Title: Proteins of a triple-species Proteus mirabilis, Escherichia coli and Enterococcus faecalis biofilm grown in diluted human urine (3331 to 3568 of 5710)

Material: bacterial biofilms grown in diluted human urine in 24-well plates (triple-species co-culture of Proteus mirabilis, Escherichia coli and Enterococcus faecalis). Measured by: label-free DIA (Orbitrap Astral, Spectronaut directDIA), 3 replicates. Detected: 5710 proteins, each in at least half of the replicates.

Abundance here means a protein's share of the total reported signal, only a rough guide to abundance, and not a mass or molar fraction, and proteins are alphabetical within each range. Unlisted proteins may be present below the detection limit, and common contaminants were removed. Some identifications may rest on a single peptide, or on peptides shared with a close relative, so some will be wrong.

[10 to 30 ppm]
Acetylornithine/succinyldiaminopimelate aminotransferase (argD) from Escherichia coli; Undecaprenyl phosphate-alpha-4-amino-4-deoxy-L-arabinose arabinosyl transferase 1 (arnT1) from Proteus mirabilis; Multifunctional CCA protein (cca) from Proteus mirabilis; D-serine/D-alanine/glycine transporter (cycA) from Escherichia coli; Galactonate operon transcriptional repressor (dgoR) from Escherichia coli; Co-chaperone protein DjlA (djlA) from Escherichia coli; tRNA-dihydrouridine(20/20a) synthase (dusA) from Escherichia coli; Fumarate reductase subunit D (frdD) from Proteus mirabilis; 5-keto-4-deoxy-D-glucarate aldolase (garL) from Escherichia coli; Hydroxylamine reductase (hcp) from Escherichia coli.
Co-chaperone protein HscB (hscB) from Proteus mirabilis; Protein IscX (iscX) from Escherichia coli; Murein tetrapeptide carboxypeptidase (ldcA) from Escherichia coli; Tetraacyldisaccharide 4'-kinase (lpxK) from Proteus mirabilis; UDP-N-acetylenolpyruvoylglucosamine reductase (murB) from Escherichia coli; Glutamate racemase (murI) from Proteus mirabilis; Na(+)/H(+) antiporter NhaB (nhaB) from Proteus mirabilis; Major fimbrial subunit (pmfA) from Proteus mirabilis; Protease 3 (ptrA) from Escherichia coli; Ribosomal RNA small subunit methyltransferase C (rsmC) from Proteus mirabilis.
Thymidine kinase (tdk) from Escherichia coli; Threonylcarbamoyl-AMP synthase (tsaC) from Escherichia coli; Sulfurtransferase TusE (tusE) from Escherichia coli; Urease subunit alpha (ureC) from Proteus mirabilis; UDP-N-acetyl-D-mannosamine dehydrogenase (WP_000006609.1); LPS export ABC transporter periplasmic protein LptC (WP_000030537.1); carbamate kinase (WP_000037984.1); inverse autotransporter beta domain-containing protein (WP_000039786.1); glutathione transferase (WP_000042430.1); ribosome maturation factor RimM (WP_000043335.1).
beta-ketoacyl-ACP synthase II (WP_000044679.1); phosphate ABC transporter ATP-binding protein PstB (WP_000063125.1); cell division protein FtsN (WP_000068846.1); transcriptional regulator NanR (WP_000074795.1); FliC/FljB family flagellin (WP_000079699.1); protein lysine acetyltransferase (WP_000083021.1); nitrite reductase small subunit NirD (WP_000084762.1); nucleoside diphosphate kinase regulator (WP_000089731.1); glucarate dehydratase (WP_000098258.1); sugar-phosphatase YbiV (WP_000114254.1).
WP_000120946.1; choline BCCT transporter BetT (WP_000131040.1); ABC transporter ATP-binding protein (WP_000150638.1); aminoacyl-tRNA hydrolase (WP_000152933.1); Ni(II)/Co(II) efflux transporter accessory subunit RcnB (WP_000153067.1); NADH-quinone oxidoreductase subunit NuoN (WP_000156712.1); PTS IIA-like nitrogen regulatory protein PtsN (WP_000183674.1); ubiquinone biosynthesis regulatory protein kinase UbiB (WP_000187545.1); nitrogen regulation protein NR(II) (WP_000190574.1); HTH-type transcriptional regulator GalR (WP_000201041.1).
deoxyribodipyrimidine photo-lyase (WP_000207167.1); fumarate reductase subunit FrdC (WP_000208757.1); transcriptional regulator EbgR (WP_000212436.1); AI-2E family transporter YdiK (WP_000248637.1); sulfate transporter CysZ (WP_000254826.1); bis(5'-nucleosyl)-tetraphosphatase (symmetrical) ApaH (WP_000257182.1); methyltransferase (WP_000273204.1); lipoprotein-releasing ABC transporter permease subunit LolC (WP_000284714.1); formate dehydrogenase O subunit beta (WP_000331377.1); amidophosphoribosyltransferase (WP_000334221.1).
(2E,6E)-farnesyl diphosphate synthase (WP_000347211.1); HI1450 family dsDNA-mimic protein (WP_000366959.1); phosphate signaling complex protein PhoU (WP_000377784.1); GNAT family N-acetyltransferase (WP_000405647.1); zinc uptake transcriptional repressor Zur (WP_000416264.1); Sec-independent protein translocase protein TatB (WP_000459600.1); tRNA 5-hydroxyuridine modification protein YegQ (WP_000476014.1); WP_000529102.1; WP_000568394.1; Holliday junction branch migration DNA helicase RuvB (WP_000568522.1).
tetraacyldisaccharide 4'-kinase (WP_000570571.1); peptide ABC transporter ATP-binding protein SapF (WP_000573407.1); 3-oxo-tetronate kinase (WP_000590418.1); fumarate/nitrate reduction transcriptional regulator Fnr (WP_000611911.1); peptidoglycan glycosyltransferase FtsI (WP_000642213.1); tRNA guanosine(34) transglycosylase Tgt (WP_000667319.1); Obg family GTPase CgtA (WP_000673572.1); glucose-1-phosphate thymidylyltransferase RfbA (WP_000676064.1); Na+/H+ antiporter NhaA (WP_000681386.1); 2-dehydropantoate 2-reductase (WP_000705832.1).
PTS sugar transporter subunit IIB (WP_000705927.1); bifunctional UDP-sugar hydrolase/5'-nucleotidase (WP_000771783.1); NADP-dependent succinate-semialdehyde dehydrogenase (WP_000772886.1); bifunctional chitinase/lysozyme (WP_000773147.1); class 1b ribonucleoside-diphosphate reductase subunit beta (WP_000777928.1); glutathione S-transferase (WP_000779792.1); orotate phosphoribosyltransferase (WP_000806177.1); aerobic respiration two-component sensor histidine kinase ArcB (WP_000809764.1); colibactin polyketide synthase ClbI (WP_000829570.1); cold shock protein YdfK (WP_000836769.1).
hydroxyisourate hydrolase (WP_000920127.1); alpha,alpha-trehalase (WP_000934214.1); YjaG family protein (WP_000941119.1); maltoporin LamB (WP_000973666.1); bifunctional indole-3-glycerol-phosphate synthase TrpC/phosphoribosylanthranilate isomerase TrpF (WP_000983882.1); L,D-transpeptidase (WP_000986344.1); type I methionyl aminopeptidase (WP_001018194.1); DUF488 domain-containing protein (WP_001025381.1); phosphoglycolate phosphatase (WP_001031712.1); envelope stress response regulator transcription factor CpxR (WP_001033719.1).
DNA-binding transcriptional regulator YhaJ (WP_001041010.1); 16S rRNA (adenine(1518)-N(6)/adenine(1519)-N(6))-dimethyltransferase RsmA (WP_001065363.1); nucleoside triphosphate pyrophosphohydrolase (WP_001071640.1); WP_001075873.1; osmotic shock tolerance protein YggT (WP_001094831.1); tol-pal system-associated acyl-CoA thioesterase (WP_001098384.1); DUF1889 family protein (WP_001111997.1); D-xylose ABC transporter ATP-binding protein (WP_001146503.1); mechanosensitive ion channel YbdG (WP_001153132.1); ribosome silencing factor (WP_001161664.1).
4-hydroxy-3-methylbut-2-enyl diphosphate reductase (WP_001166395.1); phosphohistidine phosphatase SixA (WP_001195816.1); cell division activator CedA (WP_001241562.1); YccF domain-containing protein (WP_001261236.1); FxsA family protein (WP_001267445.1); autotransporter assembly complex protein TamA (WP_001269283.1); acyl-CoA thioesterase YigI (WP_001277142.1); ribonuclease T (WP_001282281.1); peptide-methionine (R)-S-oxide reductase MsrB (WP_001284618.1); amino acid permease (WP_001285446.1).
phosphate starvation-inducible protein PsiF (WP_001295332.1); multifunctional acyl-CoA thioesterase I/protease I/lysophospholipase L1 (WP_001295836.1); quinone-dependent dihydroorotate dehydrogenase (WP_001295934.1); lipoprotein YedD (WP_001296171.1); dihydroxyacetone kinase subunit DhaL (WP_001298093.1); DNA-binding transcriptional repressor YgbI (WP_001298167.1); acetylornithine deacetylase (WP_001298411.1); two-component system response regulator RstA (WP_001298660.1); glucans biosynthesis protein MdoG (WP_001300662.1); WP_001304294.1.
NAD(P)-dependent oxidoreductase (WP_001305933.1); DgsA anti-repressor MtfA (WP_001325918.1); maltose ABC transporter permease MalF (WP_001350408.1); ribokinase (WP_001361088.1); DeoR/GlpR family DNA-binding transcription regulator (WP_001367074.1); pyridoxal kinase PdxY (WP_001443142.1); DNA-processing protein DprA (WP_001443175.1); cytosine/isoguanine deaminase (WP_001443227.1); NAD(P)/FAD-dependent oxidoreductase (WP_002354747.1); 1-phosphofructokinase (WP_002355534.1).
amino acid permease (WP_002355812.1); type II CAAX endopeptidase family protein (WP_002356529.1); ABC transporter permease subunit (WP_002356852.1); CDP-glycerol glycerophosphotransferase family protein (WP_002356916.1); hypothetical protein (WP_002357600.1); ABC transporter substrate-binding protein (WP_002357914.1); RidA family protein (WP_002362244.1); ABC transporter permease (WP_002371475.1); 2-amino-4-hydroxy-6-hydroxymethyldihydropteridine diphosphokinase (WP_002378871.1); hypothetical protein (WP_002380425.1).
YdcF family protein (WP_002382277.1); nucleobase:cation symporter-2 family protein (WP_002382793.1); cytidine deaminase (WP_002387503.1); WP_002396542.1; WP_002405722.1; WP_002413514.1; WP_002413574.1; WP_002413580.1; WP_002413587.1; DUF2264 domain-containing protein (WP_002413633.1).
WP_002413710.1; lipoprotein insertase outer membrane protein LolB (WP_004242669.1); two-component system response regulator KdpE (WP_004242882.1); lipopolysaccharide assembly protein LapB (WP_004243030.1); ABC transporter substrate-binding protein SapA (WP_004243105.1); putrescine export ABC transporter ATP-binding protein SapF (WP_004243110.1); HIT family protein (WP_004243211.1); NAD(+) kinase (WP_004243910.1); type II toxin-antitoxin system RatA family toxin (WP_004243914.1); flavodoxin FldB (WP_004244033.1).
PTS N-acetylgalactosamine transporter subunit IIC (WP_004244210.1); outer membrane permeability protein SanA (WP_004244506.1); L-serine ammonia-lyase (WP_004244536.1); ribosome maturation factor RimM (WP_004244771.1); methyltransferase domain-containing protein (WP_004244976.1); DnaA initiator-associating protein DiaA (WP_004245257.1); RNA polymerase sigma factor RpoH (WP_004245383.1); nitrate reductase subunit beta (WP_004245426.1); co-chaperone DjlA (WP_004245533.1); cysteine protease StiP family protein (WP_004245613.1).
hypothetical protein (WP_004245615.1); YtjB family periplasmic protein (WP_004245669.1); hydrogenase 4 subunit H (WP_004245688.1); LemA family protein (WP_004245783.1); DNA polymerase III subunit delta (WP_004246046.1); LPS export ABC transporter permease LptG (WP_004246180.1); PAS domain-containing protein (WP_004246231.1); HTH-type transcriptional repressor FabR (WP_004246383.1); universal stress protein UspB (WP_004246660.1); HNH nuclease YajD (WP_004246674.1).
exo-alpha-sialidase (WP_004246737.1); ferrous iron transporter A (WP_004246763.1); hypothetical protein (WP_004246813.1); DUF1481 domain-containing protein (WP_004246923.1); APC family permease (WP_004247065.1); hypothetical protein (WP_004247077.1); fimbria/pilus periplasmic chaperone (WP_004247352.1); Holliday junction resolvase RuvX (WP_004247382.1); YccS family putative transporter (WP_004247689.1); lipoprotein-releasing ABC transporter permease subunit LolE (WP_004247833.1).
fimbrial chaperone (WP_004247958.1); S24 family peptidase (WP_004248370.1); HAMP domain-containing sensor histidine kinase (WP_004248446.1); MerR family transcriptional regulator (WP_004248926.1); EF-P beta-lysylation protein EpmB (WP_004249278.1); tRNA (adenosine(37)-N6)-threonylcarbamoyltransferase complex ATPase subunit type 1 TsaE (WP_004249636.1); XRE family transcriptional regulator (WP_004250737.1); WP_011076665.1; DNA polymerase III subunit epsilon (WP_012367515.1); WP_012367678.1.
WP_012367710.1; WP_012367737.1; LPS biosynthesis-modulating metalloenzyme YejM (WP_012367752.1); hypothetical protein (WP_012367846.1); WP_012367860.1; ribosome-associated ATPase/putative transporter RbbA (WP_012367912.1); nucleotidyltransferase domain-containing protein (WP_012368028.1); sugar phosphatase (WP_012368105.1); GNAT family N-acetyltransferase (WP_012368174.1); WP_012368185.1.
WP_012368249.1; WP_012368291.1; cysteine desulfurase CsdA (WP_012368309.1); LysR family transcriptional regulator (WP_012368335.1); nucleotidyl transferase AbiEii/AbiGii toxin family protein (WP_012368380.1); class I SAM-dependent methyltransferase (WP_012368467.1); 6-hydroxyaminopurine reductase (WP_012368600.1); lactate utilization protein C (WP_012368603.1); WP_012368630.1; glycosyltransferase family 4 protein (WP_012368651.1).
hypothetical protein (WP_012368755.1); WP_012368823.1; type IV secretion system protein (WP_012368871.1); ferredoxin (flavodoxin) oxidoreductase (WP_014525031.1); DUF1266 domain-containing protein (WP_017628465.1); WP_041707109.1; WP_041707115.1; porin (WP_223231988.1).